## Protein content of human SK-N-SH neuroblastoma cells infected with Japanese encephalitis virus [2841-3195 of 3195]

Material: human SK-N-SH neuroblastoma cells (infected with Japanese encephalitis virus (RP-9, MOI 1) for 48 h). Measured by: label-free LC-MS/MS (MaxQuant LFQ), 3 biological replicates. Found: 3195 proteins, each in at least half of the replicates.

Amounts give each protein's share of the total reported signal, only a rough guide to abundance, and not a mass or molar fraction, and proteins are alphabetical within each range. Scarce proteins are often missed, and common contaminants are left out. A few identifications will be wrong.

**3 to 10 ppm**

* AAK1
* ABCF3
* ABRAXAS2
* ACOT8
* ACSF2
* ACSF3
* ACSL1
* AGAP3
* ALDH3A2
* ALDH5A1
* ALG1
* ANAPC1
* APOOL
* APP
* ARL2BP
* ARL8A
* ASCC2
* ASCC3
* ASMTL
* ATAD2
* ATG16L1
* ATG4B
* ATL2
* ATPAF2
* BAG1
* BCAR1
* BIN1
* BIRC6
* CAB39
* CAVIN2
* CBL
* CCDC86
* CCDC97
* CDC42EP3
* CDH13
* CDK2AP1
* CFAP298
* CHD1L
* CHGB
* CHRAC1
* CLASP1
* CLPTM1
* CMPK2
* CNOT10
* CNST
* CNTNAP1
* COG2
* COIL
* COMMD2
* COMMD8
* CSNK1A1
* CUL5
* CWC27
* CYP51A1
* DCK
* DDI2
* DDX24
* DDX52
* DECR2
* DHPS
* DNAAF10
* DNAAF5
* DOHH
* DRG2
* EARS2
* ECE1
* ECSIT
* EEFSEC
* EHBP1L1
* EHD3
* EHMT1
* EHMT2
* EIF1B
* EIF2B4
* EIF2D
* ELOVL1
* ELOVL5/LST1/KLHL33
* EPHB2
* EPM2AIP1
* ESF1
* ETFDH
* EXOC1
* FAM20B
* FAS
* FBN2
* FBXL18
* FILIP1L
* FMR1
* FNTA
* FSD1
* FSTL1
* FUCA1
* FZD7
* GABARAPL2
* GALNS
* GATD1
* GCAT
* GEMIN4
* GEMIN7
* GID8
* GLIPR2
* GPC1
* GPHN
* GPN1
* GPR107
* GSK3B
* GTF2B
* GTF2H2C/GTF2H2
* GTF3C1
* HDDC2
* HEATR6
* HEBP1
* HERC5
* HMG20A
* HSD17B8
* HSPA4L
* HYPK
* IBA57
* ICAM1
* IGFBP2
* INTS14
* INTS4
* INTS9
* IPO8
* IRF2BPL
* KCMF1
* KDM3B
* KIF13B
* KIF1A/KIF1B
* L3HYPDH
* LIG3
* LLGL1
* LLPH
* LPGAT1
* LSG1
* LTN1
* LUM
* LYN
* LZTFL1
* MAD2L1
* MAOB
* MAP3K20
* MAP7D1
* MAPK3
* MARCHF5
* MBD1
* MBD3
* MBLAC2
* MDC1
* ME1
* MEAK7
* MEIS2
* METTL1
* MFN1
* MICAL1
* MICU1
* MPHOSPH6
* MPV17
* MRGBP
* MRM3
* MRPL54
* MRPS18C
* MRPS21
* MSTO1
* NAGLU
* NCBP3
* NDRG1
* NDRG4
* NDUFA11
* NEDD4
* NELFCD
* NEXN
* NFKB2
* NISCH
* NNMT
* NT5C
* NUDT2
* NUMB
* NVL
* OGFOD1
* OSBPL1A
* OXSM
* PALM
* PALS1
* PDXP
* PHC2
* PHIP
* PIGK
* PIP4K2C
* PITHD1
* PLCB3
* POLA2
* POLR1A
* POLR1B
* POLR2D
* PPCS
* PPP1R10
* PPP1R13L
* PPP2R1B
* PPP4R1
* PREPL
* PRKAB1
* PRKAG1
* PRNP
* PRRC1
* PRRX1
* PSMG2
* PTGS1
* PUDP
* PUM1
* PUS1
* PVR
* PXDN
* PYGL
* Q6ZSR9 – Uncharacterized protein FLJ45252
* QSOX2
* QTRT1
* RAB2B
* RAB3B
* RABL2B/RABL2A
* RBBP6
* RBM26
* RBM27
* RBM34
* RCL1
* RDH10
* RDH13
* REPS1
* RETREG3
* RIN1
* RIOX1
* RMDN2
* RMDN3
* RNASEH2B
* RNASET2
* ROCK1
* RPL7L1
* RPP40
* RSL24D1
* RTF2
* RWDD1
* SAAL1
* SAMD4B
* SAMD9
* SAR1B
* SCAMP2
* SCFD2
* SCOC
* SCRN3
* SCYL1
* SDR39U1
* SGSH
* SHOC2
* SLC7A1
* SMAD2/SMAD3/SMAD9
* SMAD4
* SMARCA1
* SMARCD1
* SMIM20
* SNAP29
* SNX4
* SPATS2
* STAMBPL1
* STX8
* SUN2
* TAF10
* TBC1D10B
* TBC1D23
* THBS1
* THEM6
* THOC1
* THUMPD3
* TIMM23/TIMM23B
* TMED1
* TMX2
* TOM1
* TOP2A
* TP53RK
* TPBG
* TPPP3
* TPRKB
* TRAF2
* TRAPPC4
* TRIM2
* TRIP10
* TRIP11
* TRIP12
* TRMT1L
* TUBGCP2
* TXNDC9
* UBR5
* USP11
* USP48
* UTP20
* UTP25
* VPS13C
* VPS26C
* VPS33A
* VPS41
* WASHC5
* WDR11
* WDR44
* WDR48
* WNK1/WNK4/WNK2
* WRNIP1
* ZNF22
* ZNF638
* ZNF830

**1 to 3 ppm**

* AARSD1
* AFG2B
* ALKBH5
* ARAP1
* ATP2C1
* B3GLCT
* BAZ1A
* BRAT1
* C17orf75
* COG3
* CUL4A
* DGKA
* DTX3L
* ERGIC2
* GBF1
* GNPAT
* GTF2E2
* GXYLT1
* INPP1
* IPO11
* IRF9
* KAT7
* LPCAT4
* MAN1A1
* MED1
* MPHOSPH8
* MZT2A/MZT2B
* NDEL1/NDE1
* NSUN5
* OTUD6B
* PARP14
* POLD1
* PSME4
* RANBP6
* RELCH
* RRM2B
* SIX3/SIX6
* SKIC3
* SPATA20
* STAT3
* TBK1
* TRIAP1
* TTI1
* USP19
* WASF2
* WASHC4

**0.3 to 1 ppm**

* FANCI